# Neurospora crassa mrpl17 (Large ribosomal subunit protein mL46)

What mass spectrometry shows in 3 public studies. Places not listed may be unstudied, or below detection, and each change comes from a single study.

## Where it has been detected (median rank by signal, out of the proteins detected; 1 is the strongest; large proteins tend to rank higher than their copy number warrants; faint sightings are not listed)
  cultured cells  rank 810 of 3200 (2 studies, 750 to 860)
  mycelium  rank 940 of 3600 (1 study)
  conidia  rank 1200 of 3600 (1 study)